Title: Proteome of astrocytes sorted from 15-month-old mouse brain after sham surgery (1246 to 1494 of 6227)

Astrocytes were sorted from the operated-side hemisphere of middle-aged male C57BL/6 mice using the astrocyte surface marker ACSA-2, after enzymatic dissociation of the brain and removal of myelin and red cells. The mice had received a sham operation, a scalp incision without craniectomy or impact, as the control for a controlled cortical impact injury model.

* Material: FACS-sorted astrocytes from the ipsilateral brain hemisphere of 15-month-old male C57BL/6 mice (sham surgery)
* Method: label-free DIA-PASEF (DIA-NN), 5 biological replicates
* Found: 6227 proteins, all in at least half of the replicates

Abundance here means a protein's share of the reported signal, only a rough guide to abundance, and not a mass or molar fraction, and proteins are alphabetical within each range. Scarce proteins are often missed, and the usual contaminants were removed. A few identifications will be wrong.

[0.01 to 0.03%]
Abhd10 (Palmitoyl-protein thioesterase ABHD10, mitochondrial); Acot11 (Acyl-coenzyme A thioesterase 11); Ampd2 (AMP deaminase 2); Amph (Amphiphysin); Anks3 (Ankyrin repeat and SAM domain-containing protein 3); Arglu1 (Arginine and glutamate-rich protein 1); Arpc3 (Actin-related protein 2/3 complex subunit 3); Bckdhb (2-oxoisovalerate dehydrogenase subunit beta, mitochondrial); Brk1 (Protein BRICK1); Cadm4 (Cell adhesion molecule 4); Ccar2 (Cell cycle and apoptosis regulator protein 2); Chgb (Secretogranin-1); Chst2 (Carbohydrate sulfotransferase 2); Cnrip1 (CB1 cannabinoid receptor-interacting protein 1); Cntn1 (Contactin-1); Copb2 (Coatomer subunit beta'); Cops4 (COP9 signalosome complex subunit 4); Coro2b (Coronin-2B); Cpsf6 (Cleavage and polyadenylation specificity factor subunit 6); Creb1 (Cyclic AMP-responsive element-binding protein 1); Crot (Peroxisomal carnitine O-octanoyltransferase); Cyrib (CYFIP-related Rac1 interactor B).
Dazap1 (DAZ-associated protein 1); Dcps (m7GpppX diphosphatase); Dctn3 (Dynactin subunit 3); Ddx3x (ATP-dependent RNA helicase DDX3X); Dnm2 (Dynamin-2); Dnm3 (Dynamin-3); Dync1li2 (Cytoplasmic dynein 1 light intermediate chain 2); Eif3f (Eukaryotic translation initiation factor 3 subunit F); Emc7 (Endoplasmic reticulum membrane protein complex subunit 7); Eml2 (Echinoderm microtubule-associated protein-like 2); Eprs1 (Bifunctional glutamate/proline--tRNA ligase); F3 (Tissue factor); Faf2 (FAS-associated factor 2); Fgf1 (Fibroblast growth factor 1); Fgfr3 (Fibroblast growth factor receptor 3); Fhl1 (Four and a half LIM domains protein 1); Fundc2 (FUN14 domain-containing protein 2); G3bp2 (Ras GTPase-activating protein-binding protein 2); Gars1 (Glycine--tRNA ligase); Gclc (Glutamate--cysteine ligase catalytic subunit); Gnai1 (Guanine nucleotide-binding protein G(i) subunit alpha-1); Golm2 (Protein GOLM2).
Gps1 (COP9 signalosome complex subunit 1); Grb2 (Growth factor receptor-bound protein 2); Gstt1 (Glutathione S-transferase theta-1); Hars1 (Histidine--tRNA ligase, cytoplasmic); Hdlbp (Vigilin); Hexa (Beta-hexosaminidase subunit alpha); Hint3 (Adenosine 5'-monophosphoramidase HINT3); Hmg20a (High mobility group protein 20A); Hmgcl (Hydroxymethylglutaryl-CoA lyase, mitochondrial); Hmgn5 (High mobility group nucleosome-binding domain-containing protein 5); Hmox2 (Heme oxygenase 2); Hprt1 (Hypoxanthine-guanine phosphoribosyltransferase); Hyou1 (Hypoxia up-regulated protein 1); Itgav (Integrin alpha-V); Itpa (Inosine triphosphate pyrophosphatase); Itpk1 (Inositol-tetrakisphosphate 1-kinase); Kif5b (Kinesin-1 heavy chain); Lemd3 (Inner nuclear membrane protein Man1); Lman2l (VIP36-like protein); Lrp1 (Prolow-density lipoprotein receptor-related protein 1); Lsm12 (Protein LSM12); Lsm6 (U6 snRNA-associated Sm-like protein LSm6).
M6pr (Cation-dependent mannose-6-phosphate receptor); Manf (Mesencephalic astrocyte-derived neurotrophic factor); Map2 (Microtubule-associated protein 2); Mat2b (Methionine adenosyltransferase 2 subunit beta); Mavs (Mitochondrial antiviral-signaling protein); Me2 (NAD-dependent malic enzyme, mitochondrial); Mid1ip1 (Mid1-interacting protein 1); Mmgt1 (ER membrane protein complex subunit 5); Msmo1 (Methylsterol monooxygenase 1); Myh10 (Myosin-10); Ndufa3 (NADH dehydrogenase [ubiquinone] 1 alpha subcomplex subunit 3); Nenf (Neudesin); Nfia (Nuclear factor 1 A-type); Nop10 (H/ACA ribonucleoprotein complex subunit 3); Nras (GTPase NRas); Nudt12 (NAD-capped RNA hydrolase NUDT12); Nup214 (Nuclear pore complex protein Nup214); Oplah (5-oxoprolinase); Pak2 (Serine/threonine-protein kinase PAK 2); Pakap (PALM2-AKAP2 fusion protein); Papss2 (Bifunctional 3'-phosphoadenosine 5'-phosphosulfate synthase 2); Pef1 (Peflin).
Pip4k2a (Phosphatidylinositol 5-phosphate 4-kinase type-2 alpha); Plbd2 (Putative phospholipase B-like 2); Plpbp (Pyridoxal phosphate homeostasis protein); Pltp (Phospholipid transfer protein); Poglut1 (Protein O-glucosyltransferase 1); Ppif (Peptidyl-prolyl cis-trans isomerase F, mitochondrial); Ppp1r1b (Protein phosphatase 1 regulatory subunit 1B); Ppp2r2a (Serine/threonine-protein phosphatase 2A 55 kDa regulatory subunit B alpha isoform); Prkar1a (cAMP-dependent protein kinase type I-alpha regulatory subunit); Psma1 (Proteasome subunit alpha type-1); Psmb5 (Proteasome subunit beta type-5); Psmc2 (26S proteasome regulatory subunit 7); Psmd11 (26S proteasome non-ATPase regulatory subunit 11); Psmd9 (26S proteasome non-ATPase regulatory subunit 9); Ptges2 (Prostaglandin E synthase 2); Ptgs1 (Prostaglandin G/H synthase 1); Ptpa (Serine/threonine-protein phosphatase 2A activator); Pts (6-pyruvoyl tetrahydrobiopterin synthase); Rab3b (Ras-related protein Rab-3B); Raly (RNA-binding protein Raly); Rangap1 (Ran GTPase-activating protein 1); Rbm25 (RNA-binding protein 25).
Rpl18 (Large ribosomal subunit protein eL18); Rpl3 (Large ribosomal subunit protein uL3); Rps15a (Small ribosomal subunit protein uS8); Rps20 (Small ribosomal subunit protein uS10); Rps27 (Small ribosomal subunit protein eS27); Rps6ka1 (Ribosomal protein S6 kinase alpha-1); Rsu1 (Ras suppressor protein 1); Sdf4 (45 kDa calcium-binding protein); Sf3a2 (Splicing factor 3A subunit 2); Sf3b2 (Splicing factor 3B subunit 2); Sh3bgrl3 (SH3 domain-binding glutamic acid-rich-like protein 3); Sh3gl2 (Endophilin-A1); Slc12a2 (Solute carrier family 12 member 2); Slc16a1 (Monocarboxylate transporter 1); Smarcc2 (SWI/SNF complex subunit SMARCC2); Snrpa1 (U2 small nuclear ribonucleoprotein A'); Snrpc (U1 small nuclear ribonucleoprotein C); Son (Protein SON); Sorbs1 (Sorbin and SH3 domain-containing protein 1); Srrm1 (Serine/arginine repetitive matrix protein 1); Tfam (Transcription factor A, mitochondrial); Tfg (TFG protein).
Thrap3 (Thyroid hormone receptor-associated protein 3); Tln1 (Talin-1); Tmem109 (Voltage-gated monoatomic cation channel TMEM109); Tns3 (Tensin-3); Tomm40 (Mitochondrial import receptor subunit TOM40 homolog); Trappc3 (Trafficking protein particle complex subunit 3); Tsc22d1 (TSC22 domain family protein 1); Tsn (Translin); Txnl1 (Thioredoxin-like protein 1); Txnl4a (Thioredoxin-like protein 4A); Txnrd1 (Thioredoxin reductase 1, cytoplasmic); U2af1 (Splicing factor U2AF 35 kDa subunit); Ubr4 (E3 ubiquitin-protein ligase UBR4); Ubxn1 (UBX domain-containing protein 1); Upf1 (Regulator of nonsense transcripts 1); Usp9x (Ubiquitin carboxyl-terminal hydrolase 9X); Vta1 (Vacuolar protein sorting-associated protein VTA1 homolog); Wbp2 (WW domain-binding protein 2); Zhx3 (Zinc fingers and homeoboxes protein 3).

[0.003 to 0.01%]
Abcd3 (ATP-binding cassette sub-family D member 3); Abhd12 (Lysophosphatidylserine lipase ABHD12); Acbd3 (Golgi resident protein GCP60); Ahcyl2 (Putative adenosylhomocysteinase 3); Ahsa1 (Activator of 90 kDa heat shock protein ATPase homolog 1); Ap2s1 (AP-2 complex subunit sigma); Api5 (Apoptosis inhibitor 5); Arf4 (ADP-ribosylation factor 4); Arg1 (Arginase-1); Arpc5 (Actin-related protein 2/3 complex subunit 5); Atp6v1c1 (V-type proton ATPase subunit C 1); Bcan (Brevican core protein).
Cacybp (Calcyclin-binding protein); Capza1 (F-actin-capping protein subunit alpha-1); Casq2 (Calsequestrin-2); Cbln4 (Cerebellin-4); Ccdc127 (Coiled-coil domain-containing protein 127); Cherp (Calcium homeostasis endoplasmic reticulum protein); Ckap4 (Cytoskeleton-associated protein 4); Cops5 (COP9 signalosome complex subunit 5); Csde1 (Cold shock domain-containing protein E1); Ctsz (Cathepsin Z); Dlg1 (Disks large homolog 1); Dmd (Dystrophin).
Dnm1l (Dynamin-1-like protein); Eif3b (Eukaryotic translation initiation factor 3 subunit B); Eif3k (Eukaryotic translation initiation factor 3 subunit K); Emc1 (ER membrane protein complex subunit 1); Endog (Endonuclease G, mitochondrial); Entpd5 (Ectonucleoside triphosphate diphosphohydrolase 5); Ephx1 (Epoxide hydrolase 1); Ero1a (ERO1-like protein alpha); Fbl (rRNA 2'-O-methyltransferase fibrillarin); Fkbp3 (Peptidyl-prolyl cis-trans isomerase FKBP3); Fn3krp (Ketosamine-3-kinase); Fryl (FRY like transcription coactivator).
Gap43 (Neuromodulin); Gdpd1 (Lysophospholipase D GDPD1); Glb1 (Beta-galactosidase); Gtf2i (General transcription factor II-I); Hdgfl3 (Hepatoma-derived growth factor-related protein 3); Hnrnpul1 (Heterogeneous nuclear ribonucleoprotein U-like protein 1); Hras (GTPase HRas); Hscb (Iron-sulfur cluster co-chaperone protein HscB); Iscu (Iron-sulfur cluster assembly enzyme ISCU); Itm2c (Integral membrane protein 2C); Map2k1 (Dual specificity mitogen-activated protein kinase kinase 1); Mapre2 (Microtubule-associated protein RP/EB family member 2).
Mgst1 (Microsomal glutathione S-transferase 1); Mpc1 (Mitochondrial pyruvate carrier 1); Mpc2 (Mitochondrial pyruvate carrier 2); Mtch2 (Mitochondrial carrier homolog 2); Nipsnap3b (Protein NipSnap homolog 3B); Nln (Neurolysin, mitochondrial); Nme3 (Nucleoside diphosphate kinase 3); Nolc1 (Nucleolar and coiled-body phosphoprotein 1); Pdlim4 (PDZ and LIM domain protein 4); Pitpnc1 (Cytoplasmic phosphatidylinositol transfer protein 1); Pla2g7 (Platelet-activating factor acetylhydrolase); Pls3 (Plastin-3).
Pmpca (Mitochondrial-processing peptidase subunit alpha); Pmpcb (Mitochondrial-processing peptidase subunit beta); Polr2e (DNA-directed RNA polymerases I, II, and III subunit RPABC1); Polr2j (DNA-directed RNA polymerase II subunit RPB11); Ppp1r21 (Protein phosphatase 1 regulatory subunit 21); Psmc4 (26S proteasome regulatory subunit 6B); Psmc5 (26S proteasome regulatory subunit 8); Psmc6 (26S proteasome regulatory subunit 10B); Psmd7 (26S proteasome non-ATPase regulatory subunit 7); Pycr3 (Pyrroline-5-carboxylate reductase 3); Rab9a (Ras-related protein Rab-9A); Ranbp2 (E3 SUMO-protein ligase RanBP2).
Rap2b (Ras-related protein Rap-2b); Rwdd1 (RWD domain-containing protein 1); S100a11 (Protein S100-A11); Sacm1l (Phosphatidylinositol-3-phosphatase SAC1); Sec22b (Vesicle-trafficking protein SEC22b); Sh3glb1 (Endophilin-B1); Slc35a4; Smc1a (Structural maintenance of chromosomes protein 1A); Smim8 (Small integral membrane protein 8); Smu1 (WD40 repeat-containing protein SMU1); Ssbp2 (Single-stranded DNA-binding protein 2); Syngr1 (Synaptogyrin-1).
Taf15 (TAF15 RNA polymerase II, TATA box binding protein (TBP)-associated factor); Tbca (Tubulin-specific chaperone A); Tgoln1 (Trans-Golgi network integral membrane protein 1); Timm50 (Mitochondrial import inner membrane translocase subunit TIM50); Timm9 (Mitochondrial import inner membrane translocase subunit Tim9); Tm9sf2 (Transmembrane 9 superfamily member 2); Tm9sf3 (Transmembrane 9 superfamily member 3); Tmf1 (TATA element modulatory factor); Tomm22 (Mitochondrial import receptor subunit TOM22 homolog); Tpd52 (Tumor protein D52); Uchl1 (Ubiquitin carboxyl-terminal hydrolase isozyme L1); Uso1 (General vesicular transport factor p115).
Usp19 (Ubiquitin carboxyl-terminal hydrolase 19); Zbtb20 (Zinc finger and BTB domain-containing protein 20).